# Mapk7 Mitogen-activated protein kinase 7, Mus musculus [Q9WVS8]

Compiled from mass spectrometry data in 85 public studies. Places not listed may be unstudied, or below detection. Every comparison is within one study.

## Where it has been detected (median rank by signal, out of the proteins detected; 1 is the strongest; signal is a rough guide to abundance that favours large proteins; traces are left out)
- spermatogonia	rank 2400 of 5900 (2 studies, 1800 to 2900)
- ML-1 cells	rank 2600 of 7000 (1 study)
- primary neurons	rank 3000 of 9200 (1 study)
- mast cells	rank 3000 of 6600 (1 study)
- cortical neurons	rank 2800 of 5800 (4 studies, 2100 to 3200)
- bone marrow-derived macrophages	rank 3300 of 7000 (2 studies, 3000 to 3700)
- B16-F10 cells	rank 3400 of 7400 (1 study)
- bone marrow neutrophils	rank 2600 of 4200 (1 study)
- preosteoclasts	rank 3100 of 5600 (1 study)
- liver sinusoidal endothelial cells	rank 3400 of 6500 (1 study)
- embryonic stem cells	rank 3300 of 6000 (10 studies, middle half 3100 to 4000)
- E0771 cells	rank 3300 of 6000 (1 study)
- spermatocytes	rank 3600 of 7000 (1 study)
- CGR8 cells	rank 3400 of 6000 (1 study)
- head	rank 3400 of 5800 (1 study)
- anterior presomitic mesoderm	rank 3900 of 7500 (1 study)
- hippocampus	rank 3900 of 7500 (2 studies, 3800 to 4000)
- embryonic fibroblasts	rank 4200 of 8800 (3 studies, 2300 to 5600)
- somites	rank 3900 of 7500 (1 study)
- retinal progenitor cells	rank 3100 of 4700 (1 study)
- cortical neurons (Mus musculus with West Nile virus)	rank 3100 of 4800 (1 study)
- gastruloids	rank 3200 of 5000 (1 study)
- cancer-associated fibroblasts	rank 3500 of 5500 (1 study)
- neuroblastoma tumor	rank 4200 of 8200 (2 studies, 2800 to 5700)
- posterior presomitic mesoderm	rank 4000 of 7400 (1 study)
- embryo head	rank 4100 of 7400 (1 study)
- BV-2 cells	rank 4300 of 8100 (1 study)
- spinal cord stem cell cultures	rank 4200 of 7700 (1 study)
- MH22a cells	rank 3900 of 6300 (1 study)
- NIH-3T3 cells	rank 3900 of 6200 (2 studies, 3600 to 4200)
- brain	rank 4100 of 6800 (2 studies, 2200 to 6100)
- embryo	rank 3800 of 5700 (1 study)
- cytotoxic T cells	rank 4100 of 6800 (2 studies, 4100 to 4200)
- hippocampal neurons	rank 4500 of 8000 (1 study)
- bEnd.3 cells	rank 3800 of 5600 (1 study)
- BMA3.1A7 cells	rank 3800 of 5500 (1 study)
- lung adenocarcinoma cells	rank 3900 of 5500 (1 study)
- spinal cord macrophages	rank 4800 of 8400 (1 study)
- muscle stem cells	rank 4300 of 6900 (1 study)
- testis	rank 5200 of 9600 (2 studies, 4600 to 5700)
- spleen	rank 4100 of 6100 (1 study)
- Th2 cells	rank 4600 of 7200 (2 studies, 4500 to 4700)
- colon epithelial cells	rank 4800 of 7700 (1 study)
- thymus	rank 4900 of 8000 (1 study)
- round spermatids	rank 4700 of 7000 (1 study)
- bone marrow inflammatory monocytes	rank 4600 of 6700 (1 study)
- lymph node T cells	rank 4800 of 7000 (1 study)
- CD8+ T cells	rank 5200 of 7800 (2 studies, 4900 to 5400)
- podocytes	rank 5100 of 7400 (1 study)
- CD4+ T cells	rank 4900 of 7100 (1 study)
- blood progenitor cells	rank 5400 of 8300 (1 study)
- fibroblasts	rank 5300 of 7900 (1 study)
- IMG microglial cells	rank 5200 of 7700 (2 studies, 5000 to 5400)
- Hepa 1-6 cells	rank 5300 of 7800 (1 study)
- ovary	rank 5400 of 7900 (1 study)
- lung	rank 5600 of 8200 (2 studies, 4500 to 6800)
- kidney	rank 7300 of 11000 (1 study)

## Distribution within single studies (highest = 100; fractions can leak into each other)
- cerebral cortex 100, hippocampus 60, cerebellum 40
- fractions of neural stem cells: cytosol 100, whole 100, nucleus 35

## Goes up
- Psme3 siRNA vs control luciferase siRNA, in mouse C2C12 myoblast cells: 2× (n=2)
- epiblast-like cells (48 h differentiation) vs naive embryonic stem cells, both wild type, in epiblast-like cells differentiated for 48 h from mouse J1 embryonic stem cells vs naive mouse J1 embryonic stem cells cultured in 2i/LIF: 3.3× (n=3)
- Neisseria OMVs (50 µg/mL, 24 h) vs PBS, in mouse macrophages in culture: 2.5× (n=3)
- cerulein-induced acute pancreatitis vs sham, in pancreas of mice: 1.9× (n=6)

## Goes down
- anti-IgM (40 h) vs naive, in B cells purified from lymph nodes of adult C57BL/6 mice: 1.9× (n=3)
- anti-IgM + anti-CD40 (40 h) vs naive, in B cells purified from lymph nodes of adult C57BL/6 mice: 2.1× (n=3)
- 4 weeks vs 1 week of age, in brain of C57BL/6J mice: 3.6× (n=9)
- CD3/CD28 stimulation for 48 h vs not stimulated, Foxk1 knockout, in CD8+ T cells from wild-type mice: 1.9× (n=4)
- CYLD-deficient vs wild-type, day 3 of reprogramming, in mouse embryonic fibroblasts and early iPSC colonies during reprogramming with Yamanaka factors: 1.8× (n=3)

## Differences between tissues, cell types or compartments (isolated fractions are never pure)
- nucleus vs whole cell input, in mouse neural stem cells: 2.7× lower (n=4)
- nucleus vs cytosol, in mouse neural stem cells: 2.8× lower (n=4)

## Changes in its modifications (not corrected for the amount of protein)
- S710 phosphorylation (Q9WVS8): human ULK1 re-expression vs vector control, both starved in HBSS, in ULK1/ULK2 double knockout mouse embryonic fibroblasts: 9.6× higher (n=5)
- S721 phosphorylation (UID108370): 1 Gy X-rays vs unirradiated, 0.5 h after irradiation, in mouse IB10 embryonic stem cells: 1.6× lower (n=6)